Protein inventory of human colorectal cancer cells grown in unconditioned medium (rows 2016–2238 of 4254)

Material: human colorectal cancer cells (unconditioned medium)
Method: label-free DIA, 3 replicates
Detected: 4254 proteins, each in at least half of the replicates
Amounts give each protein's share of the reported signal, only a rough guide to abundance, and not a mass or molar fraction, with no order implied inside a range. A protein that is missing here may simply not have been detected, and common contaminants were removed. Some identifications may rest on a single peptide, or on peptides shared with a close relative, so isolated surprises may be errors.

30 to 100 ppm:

| gene | accession | protein name |
| --- | --- | --- |
| A0A1W2PRB8 | A0A1W2PRB8 | Cofactor required for Sp1 transcriptional activation subunit 6 |
| A0A5C2GRH1 | A0A5C2GRH1 | IG c84_light_IGKV1-27_IGKJ1 |
| AASDHPPT | Q9NRN7 | L-aminoadipate-semialdehyde dehydrogenase-phosphopantetheinyl transferase |
| ACBD3 | Q9H3P7 | Golgi resident protein GCP60 |
| ACO2 | Q99798 | Aconitate hydratase, mitochondrial |
| ADD1 | P35611 | Alpha-adducin |
| ADNP | Q9H2P0 | Activity-dependent neuroprotector homeobox protein |
| AHCYL1 | O43865 | S-adenosylhomocysteine hydrolase-like protein 1 |
| ALCAM | Q13740 | CD166 antigen |
| ALDH4A1 | P30038 | Delta-1-pyrroline-5-carboxylate dehydrogenase, mitochondrial |
| ALKBH5 | Q6P6C2 | RNA demethylase ALKBH5 |
| AMPD2 | Q01433 | AMP deaminase 2 |
| ARF6 | P62330 | ADP-ribosylation factor 6 |
| ARFGAP1 | Q8N6T3 | ADP-ribosylation factor GTPase-activating protein 1 |
| ARFIP2 | P53365 | Arfaptin-2 |
| ARL6IP5 | O75915 | PRA1 family protein 3 |
| ARL8B | Q9NVJ2 | ADP-ribosylation factor-like protein 8B |
| ARMC1 | Q9NVT9 | Armadillo repeat-containing protein 1 |
| ASMTL | O95671 | Probable bifunctional dTTP/UTP pyrophosphatase/methyltransferase protein |
| ATL3 | Q6DD88 | Atlastin-3 |
| ATP2B1 | P20020 | Plasma membrane calcium-transporting ATPase 1 |
| ATP6V0D1 | P61421 | V-type proton ATPase subunit d 1 |
| BAIAP2 | Q9UQB8 | BAR/IMD domain-containing adapter protein 2 |
| BLMH | Q13867 | Bleomycin hydrolase |
| C6orf11 | B0UZZ8 | WD repeat-containing protein 46 |
| CAV2 | P51636 | Caveolin-2 |
| CBFB | Q13951 | Core-binding factor subunit beta |
| CCDC47 | Q96A33 | PAT complex subunit CCDC47 |
| CCDC9 | A0A2R8Y4Z8 | Coiled-coil domain containing 9 |
| CD2AP | Q9Y5K6 | CD2-associated protein |
| CD63 | P08962 | CD63 antigen |
| CLASP1 | Q7Z460 | CLIP-associating protein 1 |
| CLINT1 | Q14677 | Clathrin interactor 1 |
| CLPP | Q16740 | ATP-dependent Clp protease proteolytic subunit, mitochondrial |
| CMTM6 | Q9NX76 | CKLF-like MARVEL transmembrane domain-containing protein 6 |
| COL18A1 | P39060 | Collagen alpha-1(XVIII) chain |
| COX20 | Q5RI15 | Cytochrome c oxidase assembly protein COX20, mitochondrial |
| CPSF3 | Q9UKF6 | Cleavage and polyadenylation specificity factor subunit 3 |
| CRKL | P46109 | Crk-like protein |
| CSK | P41240 | Tyrosine-protein kinase CSK |
| DCUN1D1 | Q96GG9 | DCN1-like protein 1 |
| DDAH2 | O95865 | Putative hydrolase DDAH2 |
| DDX20 | Q9UHI6 | Probable ATP-dependent RNA helicase DDX20 |
| DFFA | O00273 | DNA fragmentation factor subunit alpha |
| DKK1 | O94907 | Dickkopf-related protein 1 |
| DLG1 | Q12959 | Disks large homolog 1 |
| DNAAF5 | Q86Y56 | Dynein axonemal assembly factor 5 |
| DNAJC3 | Q13217 | DnaJ homolog subfamily C member 3 |
| DNAJC8 | O75937 | DnaJ homolog subfamily C member 8 |
| DNM3 | Q9UQ16 | Dynamin-3 |
| DNPH1 | O43598 | 5-hydroxymethyl-dUMP N-hydrolase |
| DPM1 | O60762 | Dolichol-phosphate mannosyltransferase subunit 1 |
| DRG2 | P55039 | Developmentally-regulated GTP-binding protein 2 |
| DUSP3 | P51452 | Dual specificity protein phosphatase 3 |
| DYNLL1 | P63167 | Dynein light chain 1, cytoplasmic |
| ECPAS | Q5VYK3 | Proteasome adapter and scaffold protein ECM29 |
| EIF2A | Q9BY44 | Eukaryotic translation initiation factor 2A |
| ELAC2 | Q9BQ52 | Zinc phosphodiesterase ELAC protein 2 |
| ELP1 | O95163 | Elongator complex protein 1 |
| ENDOD1 | O94919 | Endonuclease domain-containing 1 protein |
| ENSEMBL:ENSBTAP00000024146 | ENSEMBL:ENSBTAP00000024146 |  |
| EPHA2 | P29317 | Ephrin type-A receptor 2 |
| ERGIC1 | Q969X5 | Endoplasmic reticulum-Golgi intermediate compartment protein 1 |
| ERI3 | O43414 | ERI1 exoribonuclease 3 |
| ERRFI1 | Q9UJM3 | ERBB receptor feedback inhibitor 1 |
| ESYT2 | A0FGR8 | Extended synaptotagmin-2 |
| EXOSC1 | Q9Y3B2 | Exosome complex component CSL4 |
| EXOSC10 | Q01780 | Exosome complex component 10 |
| EXOSC2 | Q13868 | Exosome complex component RRP4 |
| EXOSC5 | Q9NQT4 | Exosome complex component RRP46 |
| EXOSC8 | Q96B26 | Exosome complex component RRP43 |
| FAR1 | Q8WVX9 | Fatty acyl-CoA reductase 1 |
| FDX1 | P10109 | Adrenodoxin, mitochondrial |
| FECH | P22830 | Ferrochelatase, mitochondrial |
| FLII | Q13045 | Protein flightless-1 homolog |
| FLYWCH2 | Q96CP2 | FLYWCH family member 2 |
| FMR1 | Q06787 | Fragile X messenger ribonucleoprotein 1 |
| GAPVD1 | Q14C86 | GTPase-activating protein and VPS9 domain-containing protein 1 |
| GBF1 | Q92538 | Golgi-specific brefeldin A-resistance guanine nucleotide exchange factor 1 |
| GDAP1 | Q8TB36 | Ganglioside-induced differentiation-associated protein 1 |
| GEMIN4 | P57678 | Gem-associated protein 4 |
| GIT1 | Q9Y2X7 | ARF GTPase-activating protein GIT1 |
| GLRX5 | Q86SX6 | Glutaredoxin-related protein 5, mitochondrial |
| GMPPB | Q9Y5P6 | Mannose-1-phosphate guanylyltransferase catalytic subunit beta |
| GOLPH3 | Q9H4A6 | Golgi phosphoprotein 3 |
| GTF3C4 | Q9UKN8 | General transcription factor 3C polypeptide 4 |
| HELLS | Q9NRZ9 | Lymphoid-specific helicase |
| HIGD1A | Q9Y241 | HIG1 domain family member 1A, mitochondrial |
| HNRNPLL | Q8WVV9 | Heterogeneous nuclear ribonucleoprotein L-like |
| HPCAL1 | P37235 | Hippocalcin-like protein 1 |
| HSPA13 | P48723 | Heat shock 70 kDa protein 13 |
| HSPBP1 | Q9NZL4 | Hsp70-binding protein 1 |
| HSPE1-MOB4 | S4R3N1 | 10 kDa heat shock protein, mitochondrial |
| IGBP1 | P78318 | Immunoglobulin-binding protein 1 |
| IGF2R | P11717 | Cation-independent mannose-6-phosphate receptor |
| IK | Q13123 | Protein Red |
| IMP3 | Q9NV31 | U3 small nucleolar ribonucleoprotein protein IMP3 |
| ITPR3 | Q14573 | Inositol 1,4,5-trisphosphate-gated calcium channel ITPR3 |
| IWS1 | Q96ST2 | Protein IWS1 homolog |
| KIFBP | Q96EK5 | KIF-binding protein |
| LAMTOR5 | O43504 | Ragulator complex protein LAMTOR5 |
| LANCL1 | O43813 | Glutathione S-transferase LANCL1 |
| LLPH | Q9BRT6 | Protein LLP homolog |
| LOC136321 | A4D1Q5 | Ribosomal protein L15 |
| MAP2K3 | P46734 | Dual specificity mitogen-activated protein kinase kinase 3 |
| MAPK14 | Q16539 | Mitogen-activated protein kinase 14 |
| MCAT | Q8IVS2 | Malonyl-CoA-acyl carrier protein transacylase, mitochondrial |
| MDN1 | Q9NU22 | Midasin |
| MET | P08581 | Hepatocyte growth factor receptor |
| MKKS | Q9HB66 | Alternative protein MKKS |
| MOGS | Q13724 | Mannosyl-oligosaccharide glucosidase |
| MORF4L2 | Q15014 | Mortality factor 4-like protein 2 |
| MRPL20 | Q9BYC9 | Large ribosomal subunit protein bL20m |
| MRPL3 | P09001 | Large ribosomal subunit protein uL3m |
| MRPL34 | Q9BQ48 | Large ribosomal subunit protein bL34m |
| MRPS14 | O60783 | Small ribosomal subunit protein uS14m |
| MRPS17 | Q9Y2R5 | Small ribosomal subunit protein uS17m |
| MRPS18A | Q9NVS2 | Large ribosomal subunit protein mL66 |
| MRPS21 | P82921 | Small ribosomal subunit protein bS21m |
| MRPS34 | P82930 | Small ribosomal subunit protein mS34 |
| MSI2 | Q96DH6 | RNA-binding protein Musashi homolog 2 |
| MTHFS | P49914 | 5-formyltetrahydrofolate cyclo-ligase |
| NDUFB5 | O43674 | NADH dehydrogenase [ubiquinone] 1 beta subcomplex subunit 5, mitochondrial |
| NELFB | Q8WX92 | Negative elongation factor B |
| NEMF | O60524 | Ribosome quality control complex subunit NEMF |
| NHLRC2 | Q8NBF2 | NHL repeat-containing protein 2 |
| NOB1 | Q9ULX3 | RNA-binding protein NOB1 |
| NRBP1 | Q9UHY1 | Nuclear receptor-binding protein |
| NT5DC2 | Q9H857 | 5'-nucleotidase domain-containing protein 2 |
| NUDCD3 | Q8IVD9 | NudC domain-containing protein 3 |
| NUDT1 | P36639 | Oxidized purine nucleoside triphosphate hydrolase |
| NUP35 | Q8NFH5 | Nucleoporin NUP35 |
| NUP43 | Q8NFH3 | Nucleoporin Nup43 |
| NXT2/NXT1 | Q9NPJ8 | NTF2-related export protein 2 |
| OCIAD2 | Q56VL3 | OCIA domain-containing protein 2 |
| OTUD6B | Q8N6M0 | Deubiquitinase OTUD6B |
| P3H1 | Q32P28 | Prolyl 3-hydroxylase 1 |
| PAXX | Q9BUH6 | Protein PAXX |
| PDCD6 | O75340 | Programmed cell death protein 6 |
| PDE12 | Q6L8Q7 | 2',5'-phosphodiesterase 12 |
| PFAS | O15067 | Phosphoribosylformylglycinamidine synthase |
| PHLDA2 | Q53GA4 | Pleckstrin homology-like domain family A member 2 |
| PICALM | Q13492 | Phosphatidylinositol-binding clathrin assembly protein |
| PIN4 | Q9Y237 | Peptidyl-prolyl cis-trans isomerase NIMA-interacting 4 |
| PIR | O00625 | Pirin |
| PNPO | Q9NVS9 | Pyridoxine-5'-phosphate oxidase |
| POLR1G | O15446 | DNA-directed RNA polymerase I subunit RPA34 |
| POLR2A | A0AAG2TJB2 | DNA-directed RNA polymerase subunit |
| POLR2B | P30876 | DNA-directed RNA polymerase II subunit RPB2 |
| POLR2G | P62487 | DNA-directed RNA polymerase II subunit RPB7 |
| PPP1R7 | Q15435 | Protein phosphatase 1 regulatory subunit 7 |
| PPP1R8 | Q12972 | Nuclear inhibitor of protein phosphatase 1 |
| PPP1R9B | Q96SB3 | Neurabin-2 |
| PRAF2 | O60831 | PRA1 family protein 2 |
| PRPF31 | Q8WWY3 | U4/U6 small nuclear ribonucleoprotein Prp31 |
| PSMD9 | O00233 | 26S proteasome non-ATPase regulatory subunit 9 |
| PTBP3 | O95758 | Polypyrimidine tract-binding protein 3 |
| PTGFRN | Q9P2B2 | Prostaglandin F2 receptor negative regulator |
| PUM3 | Q15397 | Pumilio homolog 3 |
| PXN | F5GZ78 | Paxillin |
| Q86YK2 | Q86YK2 | Similar to small nuclear ribonucleoprotein polypeptide B'' |
| RAB35 | Q15286 | Ras-related protein Rab-35 |
| RAB5B | Q6FI54 | small monomeric GTPase |
| RABGGTA | Q92696 | Geranylgeranyl transferase type-2 subunit alpha |
| RAC3 | P60763 | Ras-related C3 botulinum toxin substrate 3 |
| RAD21 | O60216 | Double-strand-break repair protein rad21 homolog |
| RANBP3 | Q9H6Z4 | Ran-binding protein 3 |
| RB1 | P06400 | Retinoblastoma-associated protein |
| RBM10 | P98175 | RNA-binding protein 10 |
| RBM26 | Q5T8P6 | RNA-binding protein 26 |
| RBM3 | P98179 | RNA-binding protein 3 |
| RETSAT | Q6NUM9 | All-trans-retinol 13,14-reductase |
| RFC1 | P35251 | Replication factor C subunit 1 |
| RIC8A | Q9NPQ8 | Chaperone Ric-8A |
| RMDN1 | Q96DB5 | Regulator of microtubule dynamics protein 1 |
| RPRD1A | Q96P16 | Regulation of nuclear pre-mRNA domain-containing protein 1A |
| RRP1 | P56182 | Ribosomal RNA processing protein 1 homolog A |
| SAP30BP | Q9UHR5 | SAP30-binding protein |
| SARS2 | Q9NP81 | Serine--tRNA ligase, mitochondrial |
| SCAMP2 | O15127 | Secretory carrier-associated membrane protein 2 |
| SCAMP4 | Q969E2 | Secretory carrier-associated membrane protein 4 |
| SCARB1 | Q8WTV0 | Scavenger receptor class B member 1 |
| SCO2 | O43819 | Protein SCO2 homolog, mitochondrial |
| SCYL1 | Q96KG9 | N-terminal kinase-like protein |
| SEC23B | Q15437 | Protein transport protein Sec23B |
| SIN3A | Q96ST3 | Paired amphipathic helix protein Sin3a |
| SLC35B2 | Q8TB61 | Adenosine 3'-phospho 5'-phosphosulfate transporter 1 |
| SMC3 | Q9UQE7 | Structural maintenance of chromosomes protein 3 |
| SRC | P12931 | Proto-oncogene tyrosine-protein kinase Src |
| SRSF2 | Q01130 | Serine/arginine-rich splicing factor 2 |
| SRSF5 | Q13243 | Serine/arginine-rich splicing factor 5 |
| STRN3 | Q13033 | Striatin-3 |
| SURF6 | O75683 | Surfeit locus protein 6 |
| TERF2 | Q15554 | Telomeric repeat-binding factor 2 |
| THOC2 | Q8NI27 | THO complex subunit 2 |
| THOP1 | P52888 | Thimet oligopeptidase |
| THUMPD3 | Q9BV44 | tRNA (guanine(6)-N(2))-methyltransferase THUMP3 |
| TICAM2/TMED7 | Q86XR7 | TIR domain-containing adapter molecule 2 |
| TIMM50 | Q3ZCQ8 | Mitochondrial import inner membrane translocase subunit TIM50 |
| TK1 | P04183 | Thymidine kinase, cytosolic |
| TM9SF2 | Q99805 | Transmembrane 9 superfamily member 2 |
| TMEM263 | Q8WUH6 | Transmembrane protein 263 |
| TNFRSF6B | O95407 | Tumor necrosis factor receptor superfamily member 6B |
| TPD52L1 | Q16890 | Tumor protein D53 |
| TRAPPC3 | O43617 | Trafficking protein particle complex subunit 3 |
| TRMT1 | Q9NXH9 | tRNA (guanine(26)-N(2))-dimethyltransferase |
| TSEN34 | Q9BSV6 | tRNA-splicing endonuclease subunit Sen34 |
| TTC4 | O95801 | Tetratricopeptide repeat protein 4 |
| TUBA1C | Q9BQE3 | Tubulin alpha-1C chain |
| TUBB4A | P04350 | Tubulin beta-4A chain |
| UBE2O | Q9C0C9 | (E3-independent) E2 ubiquitin-conjugating enzyme |
| UHRF1 | Q96T88 | E3 ubiquitin-protein ligase UHRF1 |
| UQCRB | P14927 | Cytochrome b-c1 complex subunit 7 |
| UROD | P06132 | Uroporphyrinogen decarboxylase |
| USP11 | P51784 | Ubiquitin carboxyl-terminal hydrolase 11 |
| VWA8 | A3KMH1 | von Willebrand factor A domain-containing protein 8 |
| WDR18 | Q9BV38 | WD repeat-containing protein 18 |
| XPO5 | Q9HAV4 | Exportin-5 |
| XPO7 | Q9UIA9 | Exportin-7 |
| YES1 | P07947 | Tyrosine-protein kinase Yes |
| YY1 | P25490 | Transcriptional repressor protein YY1 |
| ZNF706 | Q9Y5V0 | Zinc finger protein 706 |
| ZNRD2 | O60232 | Protein ZNRD2 |